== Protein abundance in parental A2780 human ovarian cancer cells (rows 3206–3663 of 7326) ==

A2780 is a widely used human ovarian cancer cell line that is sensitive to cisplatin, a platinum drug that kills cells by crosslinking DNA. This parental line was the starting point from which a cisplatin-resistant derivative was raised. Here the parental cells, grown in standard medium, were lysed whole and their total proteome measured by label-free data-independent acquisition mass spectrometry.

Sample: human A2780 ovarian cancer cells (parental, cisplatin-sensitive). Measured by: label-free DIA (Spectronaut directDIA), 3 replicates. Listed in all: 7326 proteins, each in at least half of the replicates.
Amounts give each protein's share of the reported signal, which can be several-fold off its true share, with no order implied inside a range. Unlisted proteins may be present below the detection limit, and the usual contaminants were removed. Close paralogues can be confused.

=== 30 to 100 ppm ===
ABI1
ABR
ABRAXAS2
ACAA1
ACADSB
ACP2
ACTR10
ADD3
AGO1
AGO2
AHCTF1
AHNAK
AKT2
ALCAM
ALDH3A2
ALDH4A1
ALDH5A1
AMIGO2
AMZ2
ANAPC16
ANAPC2
ANKRD40CL
ANKZF1
APOBEC3C
APOBEC3F
APOL2
APOO
ARFGEF2
ARFIP2
ARHGAP28
ARHGAP35
ARHGEF40
ARID4B
ARIH2
ARMC1
ARSB
ASAH1
ASS1
ATAD1
ATG12
ATG16L1
ATL2
ATM
ATP5MJ
ATP6V1D
ATP6V1F
ATRX
ATXN1L
ATXN3
AUH
BAG4
BCKDK
BCL2L13
BIRC6
BLOC1S2
BLOC1S3
BOLA1
BOLA3
BPHL
BPNT2
BRCC3
BRD2
BRD7
BTAF1
BUD23
C17orf75
C5orf22
CASP8
CCDC102B
CCDC47
CCNB1
CCND2
CCNH
CCNT1
CCZ1B/CCZ1
CD2AP
CDC20
CDC23
CDC40
CDC42EP5
CDK13
CDKN2AIPNL
CEP20
CFAP20
CFAP298
CFDP1
CHD1
CHLSN
CHUK
CISD2
CMTR1
CNOT11
CNOT6L
CNPY4
COASY
COG7
COL5A2
COPRS
COPS7A
COQ6
COQ8B
CORO7
COX15
COX17
COX7A2L
CRIP2
CRLF3
CRYZL1
CSNK1E
CSNK2A2
CTDSPL2
CUSTOS
CUTC
DAD1
DAGLB
DAPK3
DCP1A
DCP1B
DCTN6
DDHD1
DDX52
DGKH
DHRS11
DHX33
DHX34
DNAJC17
DPP9
DTD1
DVL3
E2F4
ECSIT
ECT2
EEF1AKMT1
EEF1AKMT4
EGLN1
EHD3
EHMT2
EIF4ENIF1
ELMO2
ELOA
ELP5
EMC8
ENDOG
ERCC6L
ESF1
EXOC2
EXOC4
EXOC7
EYA3
FAM120A
FAM20B
FBRS
FBXO30
FCF1
FIBP
FMR1
FOCAD
FRYL
GALNT1
GBP1
GFM2
GFUS
GID8
GJA1
GLE1
GLYR1
GMNN
GOLGA2
GOLGA3
GOLPH3L
GOPC
GPALPP1
GPATCH4
GPATCH8
GPCPD1
GPSM1
GRK2
GRN
GRPEL2
GSTA4
GSTCD
GTF2E2
GTF2H3
GTF2H4
GTPBP10
HACD3
HAUS2
HDHD2
HDHD3
HEATR6
HELZ
HERC4
HMGN5
HOXC6
HPF1
HSF1
HSP90AA4P
HTT
IBA57
IFIH1
INTS1
INTS2
INTS9
IRF2BP1
IRF9
ISCA2
ITPK1
JUND
KANK1
KCTD15
KIF1A
KIF1C
KIF22
KIN
KMT2C
KTI12
LIMK1
LRRC57
LRRFIP1
LSM14A
LSS
LYRM2
MACROD1
MAD1L1
MAGOH
MAP1A
MAP1LC3B2/MAP1LC3B
MAP1S
MAP2K7
MAP3K20
MARK2
MAX
ME1
MECR
MED10
MED14
MED20
MED22
MED25
MED29
MEF2D
METAP2
METTL16
METTL2B
METTL3
METTL5
MKLN1
MMUT
MNAT1
MOGS
MORC2
MORC3
MRM1
MRPL40
MRPL9
MSH3
MSI2
MSR1
MSRB2
MTDH
MTERF3
MTPAP
NAA16
NBAS
NBDY
NCAPD3
NCAPG2
NCLN
NDUFA11
NDUFA3
NDUFAF7
NEB
NEDD1
NEDD4L
NEFH
NFKBIB
NKRF
NOPCHAP1
NOSIP
NSMCE4A
NSUN5
NUDT4
NUDT9
NUMB
NUMBL
NXT1
OCLN
OSBPL1A
OSTC
OTUD6B
OTUD7B
PARD6G
PARN
PAXBP1
PDIA5
PECR
PELO
PEX14
PEX5
PFKP
PFN3
PHF10
PHF8
PHYHD1
PIK3C2A
PIP5K1A
PLBD1
PMF1
POFUT2
POLE2
POLR1D
POLR3H
POLR3K
POP1
POP7
POR
PPFIBP1
PPP2R5E
PPP4R3B
PPT2
PRAF2
PRKD2
PRKG1
PRND
PRPF39
PRRC2B
PTPN2
PURB
PUS3
RAB11FIP1
RAB21
RAB35
RAB8B
RABEP2
RALB
RANBP10
RANBP9
RARS2
RASA1
RBM7
RBPJ
RDH10
REXO2
REXO4
RFK
RGS10
RHOC
RILPL1
RIMKLB
RIOX2
RLIG1
RMDN1
ROCK1
RPF2
RPL26L1
RPS6KB1
RRP7A
RRP8
RTN4IP1
SCAF8
SCAMP1
SCOC
SDF2
SDF4
SDSL
SEC61A1
SEC61B
SELENOF
SERF2
SERPING1
SETD7
SH2D4A
SHARPIN
SMARCAD1
SMARCD2
SMURF1
SNF8
SNX9
SPATS2
SPCS2
SPG21
SPINDOC
SPOUT1
SQSTM1
SRGAP2
STEEP1
STK17A
STK25
STK38
STRN
STXBP4
SUDS3
SUGP2
SUPT7L
SUZ12
TAF12
TAOK1
TARBP2
TBC1D13
TBC1D9B
TBK1
TDRD3
TECR
TELO2
TIMM10B
TIMM17B
TIMP1
TLE1
TLK2
TMED1
TMED5
TMED8
TMEM177
TMX2
TOPBP1
TOR1B
TP53BP2
TPMT
TPRKB
TRIP12
TRMT61A
TRPT1
TSPAN6
TSR2
TTC27
TTI1
TTI2
TUBGCP2
TUBGCP3
TUT1
TUT4
TXN2
UACA
UBAC1
UBE4A
UBP1
UFSP2
URB2
URM1
WASHC4
WDR11
WDR6
WDR74
WRAP73
XIAP
XPO6
YJU2
YME1L1
YTHDC1
YY2
ZFP36L1
ZMAT2
ZNF106
ZNF121
ZNF24
ZNF593
ZNF622
ZNF732